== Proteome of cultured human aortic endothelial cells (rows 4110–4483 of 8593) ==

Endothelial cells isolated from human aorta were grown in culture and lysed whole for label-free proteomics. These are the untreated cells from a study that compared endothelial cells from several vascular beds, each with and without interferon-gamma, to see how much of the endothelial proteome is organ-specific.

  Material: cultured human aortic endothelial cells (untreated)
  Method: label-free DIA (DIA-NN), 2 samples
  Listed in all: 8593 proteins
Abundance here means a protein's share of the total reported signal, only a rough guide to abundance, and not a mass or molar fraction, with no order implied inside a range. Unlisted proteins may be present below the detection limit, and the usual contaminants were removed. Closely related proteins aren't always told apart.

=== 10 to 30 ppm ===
  AACS
  AAGAB
  AAMP
  ABI2
  ABT1
  AGO1
  AGPAT3
  AKAP13
  AKAP17A
  ALKBH4
  ANAPC5
  ANGPT2
  ANKZF1
  APOL3
  ARFGEF2
  ARHGEF15
  ARHGEF17
  ARHGEF6
  ARMCX1
  ART4
  ARVCF
  ASF1A
  ATE1
  ATF7IP
  ATG13
  ATP13A3
  ATP2C1
  ATP6V0A2
  ATPAF2
  ATRN
  B4GAT1
  BAG4
  BNIP2
  BOD1
  BRAP
  BRD3
  BST2
  BTD
  BTN2A1
  C14orf119
  C15orf40
  C17orf75
  C19orf25
  C1D
  C6orf120
  C8orf33
  CAMSAP2
  CAND2
  CAP2
  CARD8
  CBLL1
  CCDC71L
  CCDC90B
  CCND1
  CCNYL1
  CDC34
  CDC40
  CDC42BPA
  CDKN2AIP
  CEMIP2
  CERCAM
  CHCHD1
  CHCHD6
  CIAO2A
  CLCN7
  CLN6
  CLPB
  CMSS1
  CMTM3
  CNOT7
  COBLL1
  COG4
  COL12A1
  CRNKL1
  CSNK1D/CSNK1E
  CTDP1
  CTSO
  CTU2
  CWC27
  CXADR
  CYBRD1
  DCHS1
  DCUN1D3
  DDHD2
  DHRS4L2/DHRS4
  DHX16
  DHX29
  DHX57
  DIDO1
  DIPK1B
  DLGAP4
  DLGAP5
  DNAJB12
  DNAJC17
  DNTTIP2
  DPF2
  EDEM3
  EDIL3
  EEF2K
  ELOVL5
  ELP2
  EMP3
  EPM2AIP1
  ERCC4
  ERF
  ERLEC1
  ERMP1
  ETFDH
  EXOSC2
  FADD
  FAR1
  FARS2
  FDX1
  FER
  FGGY
  FITM2
  FNBP1
  FNTB
  FOSL1
  FOXK2
  FRMD5
  GASK1B
  GATAD2B
  GGA3
  GGPS1
  GLMN
  GLT8D1
  GNAI1
  GOLGA5
  GPALPP1
  GPN1
  GSKIP
  GTF2B
  GTF2E1
  GTF2E2
  GTPBP10
  HAUS4
  HMBS
  HMCN1
  HMG20A
  HTATSF1
  HTT
  HYCC1
  IFI35
  INPP5F
  INPP5K
  INTS2
  INTS3
  INTS9
  IPO11
  IRAK4
  ISCU
  ISY1
  KDM4B
  KLC4
  KSR1
  L3MBTL3
  LMO7
  LRRC8D
  LRSAM1
  LSM14B
  LYRM2
  LYSMD2
  LZTFL1
  MAEA
  MAN1A1
  MAN2A2
  MAP2K6
  MARK2
  MBD3
  MBLAC2
  MCC
  MCM3AP
  MDP1
  ME3
  MECR
  MED25
  MED29
  MED30
  METTL13
  Mgu
  MIA2
  MICALL1
  MINK1
  MLKL
  MLLT11
  MMAB
  MORC3
  MPHOSPH6
  MPP1
  MRPL2
  MRPL30
  MRPS21
  MT-ND5
  MTARC2
  MVD
  NAV1
  NCS1
  NDUFC1
  NECTIN1
  NEDD4
  NEU1
  NEXN
  NFKB2
  NFKBIA
  NFKBIE
  NFRKB
  NIP7
  NKRF
  NLE1
  NMI
  NMRK1
  NOP9
  NRBP2
  NSUN4
  OS9
  OTULIN
  PACS2
  PAK1IP1
  PANK4
  PBRM1
  PCBD2
  PCDH12
  PCDHGA12/PCDHGC3/PCDHGB4/…
  PDE3A
  PDLIM2
  PDRG1
  PDXP
  PEX5
  PHC2
  PHF14
  PHKB
  PHYKPL
  PIGG
  PIP4K2A
  PLGRKT
  PLIN2
  POGZ
  POLA1
  POLD1
  POLD2
  POLR1F
  POM121C/POM121
  POP4
  PPIL2
  PPOX
  PPP1R11
  PPP1R9B
  PRKACB
  PRRC2A
  PSMG3
  PTPRA
  PTPRG
  PTPRK
  PTPRM
  PYGM
  QPCTL
  QRSL1
  RANBP9
  RAP2C
  RAPGEF1
  RASA3
  RBBP5
  RBCK1
  RDH13
  RDH14
  RETREG2
  RFC1
  RFC3
  RICTOR
  RIDA
  RIGI
  RIOX1
  RMC1
  RMND1
  RNF185
  RNF214
  RNF40
  RPF1
  RPP40
  SCAF1
  SCAF4
  SCARB1
  SCOC
  SDHD
  SELENOI
  SERINC1
  SHE
  SHKBP1
  SHMT1
  SHPK
  SHTN1
  SIK3
  SLC12A4
  SLC25A29
  SLC2A3
  SLC38A10
  SLC38A7
  SLC9A1
  SLFN11
  SLIT2
  SMAD3
  SMARCA1
  SMIM12
  SMYD5
  SNF8
  SNUPN
  SOAT1
  SPAST
  SPATS2
  SPATS2L
  SPRYD4
  SRFBP1
  SRR
  SS18
  STARD13
  STK25
  STK39
  STX3
  STXBP2
  SUN1
  SVIP
  SYS1
  TAOK2
  TBC1D17
  TCEAL3
  TFDP1
  TFIP11
  THOC7
  TJAP1
  TK2
  TLCD3A
  TMA16
  TMCC3
  TMED8
  TMEM102
  TMEM161A
  TMEM222
  TMEM230
  TMEM70
  TMTC3
  TMUB1
  TNFRSF12A
  TOR1B
  TP53I11
  TRAPPC13
  TRMT2A
  TRNT1
  TSC22D1
  TTC4
  TXNL4A
  UBAC2
  UBE2T
  UBQLN2
  UBR7
  UEVLD
  UPP1
  UQCC2
  USE1
  USP19
  USP4
  UTP6
  UVRAG
  VHL
  VPS8
  VTI1A
  WASHC2A/WASHC2C
  WDR3
  WDR6
  WDR74
  YTHDC2
  ZFYVE19
  ZMYND8
  ZNF346